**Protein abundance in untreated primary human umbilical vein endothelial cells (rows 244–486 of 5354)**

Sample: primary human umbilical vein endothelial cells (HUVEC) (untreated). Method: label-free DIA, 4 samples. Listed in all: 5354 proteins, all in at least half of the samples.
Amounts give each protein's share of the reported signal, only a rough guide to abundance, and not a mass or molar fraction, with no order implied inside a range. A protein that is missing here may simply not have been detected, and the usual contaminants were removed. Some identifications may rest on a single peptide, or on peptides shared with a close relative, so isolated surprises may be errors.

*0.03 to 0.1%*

| Gene | Accession |
| --- | --- |
| ACTN4 | O43707 |
| ACTR2 | P61160 |
| ACTR3 | P61158 |
| ADSS2 | P30520 |
| AFDN | P55196 |
| AHSA1 | O95433 |
| ALDOC | P09972 |
| ANKHD1 | Q8IWZ3 |
| ANP32A | P39687 |
| ANPEP | P15144 |
| APEX1 | P27695 |
| APRT | P07741 |
| ARF4 | P18085 |
| ARHGDIB | P52566 |
| ATP1B3 | P54709 |
| ATP2A2 | P16615 |
| ATP5MG | O75964 |
| BANF1 | O75531 |
| BASP1 | P80723 |
| BSG | P35613 |
| C1QBP | Q07021 |
| CACNG6 | Q9BXT2 |
| CAD | P27708 |
| CALU | O43852 |
| CAP1 | Q01518 |
| CARMIL1 | Q5VZK9 |
| CARS2 | Q9HA77 |
| CASP9 | P55211 |
| CAVIN2 | O95810 |
| CCT6A | P40227 |
| CCT7 | Q99832 |
| CD59 | P13987 |
| CDC37 | Q16543 |
| CDC42 | P60953 |
| CLIC1 | O00299 |
| COG4 | Q9H9E3 |
| COPA | P53621 |
| COPB2 | P35606 |
| COX4I1 | P13073 |
| COX5A | P20674 |
| COX5B | P10606 |
| CS | O75390 |
| CSE1L | P55060 |
| CTSD | P07339 |
| CTSZ | Q9UBR2 |
| CTTN | Q14247 |
| CUL1 | Q13616 |
| CYB5R3 | P00387 |
| DBN1 | Q16643 |
| DDX3Y | O15523 |
| DEGS1 | O15121 |
| DPYSL3 | Q14195 |
| EEF1B2 | P24534 |
| EFTUD2 | Q15029 |
| EHD2 | Q9NZN4 |
| EHD4 | Q9H223 |
| EIF2S1 | P05198 |
| EIF3C | Q99613 |
| EIF4H | Q15056 |
| EIF6 | P56537 |
| ELAC2 | Q9BQ52 |
| ELAVL1 | Q15717 |
| ENG | P17813 |
| EPHA2 | P29317 |
| ERP29 | P30040 |
| ESYT1 | Q9BSJ8 |
| EWSR1 | Q01844 |
| FABP5 | Q01469 |
| FAM120A | Q9NZB2 |
| FAU | P62861 |
| FKBP10 | Q96AY3 |
| FTSJ1 | Q9UET6 |
| FUBP1 | Q96AE4 |
| FUS | P35637 |
| G3BP2 | Q9UN86 |
| GANAB | Q14697 |
| GDF15 | Q99988 |
| GDI2 | P50395 |
| GNAI2 | P04899 |
| GNB1 | P62873 |
| GNB3 | P16520 |
| GNG12 | Q9UBI6 |
| GOT2 | P00505 |
| GPI | P06744 |
| H2AC21 | Q8IUE6 |
| H2AZ1/H2AZ2 | P0C0S5 |
| HEXB | P07686 |
| HMGB1P1 | B2RPK0 |
| HNRNPA1 | P09651 |
| HNRNPDL | O14979 |
| HNRNPL | P14866 |
| HSPA4 | P34932 |
| HSPA9 | P38646 |
| HYOU1 | Q9Y4L1 |
| ILF2 | Q12905 |
| IMPDH2 | P12268 |
| ITGB1 | P05556 |
| KHSRP | Q92945 |
| KPNB1 | Q14974 |
| KRT18 | P05783 |
| LAMP2 | P13473 |
| LARS1 | Q9P2J5 |
| LASP1 | Q14847 |
| LMNB1 | P20700 |
| LMNB2 | Q03252 |
| LRRC59 | Q96AG4 |
| LUZP1 | Q86V48 |
| MACROH2A1 | O75367 |
| MAP4 | P27816 |
| MCAM | P43121 |
| MCM5 | P33992 |
| MDH1 | P40925 |
| MMP14 | P50281 |
| MON2 | Q7Z3U7 |
| MT-CO2 | P00403 |
| MTMR1 | Q13613 |
| MVP | Q14764 |
| NAP1L1 | P55209 |
| NME1 | P15531 |
| NME2P1 | O60361 |
| NNMT | P40261 |
| NONO | Q15233 |
| NOS3 | P29474 |
| NUMA1 | Q14980 |
| NUP214 | P35658 |
| PA2G4 | Q9UQ80 |
| PAFAH1B2 | P68402 |
| PARK7 | Q99497 |
| PARVA | Q9NVD7 |
| PCBP2 | Q15366 |
| PCNA | P12004 |
| PDLIM5 | Q96HC4 |
| PEBP1 | P30086 |
| PECAM1 | P16284 |
| PFKL | P17858 |
| PGD | P52209 |
| PHB1 | P35232 |
| PHB2 | Q99623 |
| PIK3R4 | Q99570 |
| PLOD2 | O00469 |
| PPP2CB | P62714 |
| PRCP | P42785 |
| PRDX2 | P32119 |
| PRDX5 | P30044 |
| PREX1 | Q8TCU6 |
| PRKCSH | P14314 |
| PRKDC | P78527 |
| PROCR | Q9UNN8 |
| PRXL2A | Q9BRX8 |
| PSMA1 | P25786 |
| PSMB2 | P49721 |
| PSMB4 | P28070 |
| PSMC2 | P35998 |
| PSMC6 | P62333 |
| PSMD11 | O00231 |
| PSME1 | Q06323 |
| PTBP1 | P26599 |
| PTGES3 | Q15185 |
| RAB11A | P62491 |
| RAB5A | P20339 |
| RAB5C | P51148 |
| RAB7A | P51149 |
| RALB | P11234 |
| RAP1B | P61224 |
| RBMX | P38159 |
| RCN1 | Q15293 |
| RHOC | P08134 |
| RNF213 | Q63HN8 |
| RNH1 | P13489 |
| ROCK1 | Q13464 |
| RPL10 | P27635 |
| RPL11 | P62913 |
| RPL18A | Q02543 |
| RPL21 | P46778 |
| RPL23 | P62829 |
| RPL24 | P83731 |
| RPL29 | P47914 |
| RPL30 | P62888 |
| RPL32 | P62910 |
| RPL35A | P18077 |
| RPL36 | Q9Y3U8 |
| RPL38 | P63173 |
| RPL39/RPL39P5 | P62891 |
| RPL9 | P32969 |
| RPS10 | P46783 |
| RPS11 | P62280 |
| RPS12 | P25398 |
| RPS15 | P62841 |
| RPS20 | P60866 |
| RPS23 | P62266 |
| RPS26 | P62854 |
| RPS27L | Q71UM5 |
| RPS5 | P46782 |
| RRBP1 | Q9P2E9 |
| SEC61B | P60468 |
| SEPTIN7 | Q16181 |
| SEPTIN9 | Q9UHD8 |
| SERBP1 | Q8NC51 |
| SERPINB6 | P35237 |
| SERPINB9 | P50453 |
| SET | Q01105 |
| SFN | P31947 |
| SH3BGRL3 | Q9H299 |
| SHMT2 | P34897 |
| SND1 | Q7KZF4 |
| SNRPD3 | P62318 |
| SORBS3 | O60504 |
| SRP9 | P49458 |
| SRSF1 | Q07955 |
| SRSF2 | Q01130 |
| SRSF3 | P84103 |
| SRSF7 | Q16629 |
| SSR4 | P51571 |
| STAG1 | Q8WVM7 |
| STIP1 | P31948 |
| SUB1 | P53999 |
| SURF4 | O15260 |
| TALDO1 | P37837 |
| TCP1 | P17987 |
| TMEM109 | Q9BVC6 |
| TMOD3 | Q9NYL9 |
| TMPO | P42166 |
| TOP2A | P11388 |
| TPP1 | O14773 |
| TRAP1 | Q12931 |
| TRIM28 | Q13263 |
| TUBB3 | Q13509 |
| U2AF1 | Q01081 |
| UBA1 | P22314 |
| UBE2V1 | Q13404 |
| UPF2 | Q9HAU5 |
| VCL | P18206 |
| VDAC1 | P21796 |
| VDAC2 | P45880 |
| VWF | P04275 |
| WARS1 | P23381 |
| WDR3 | Q9UNX4 |
| XRCC5 | P13010 |
| YBX1 | P67809 |
| YWHAG | P61981 |
| YWHAQ | P27348 |
| ZNF207 | O43670 |
| ZYX | Q15942 |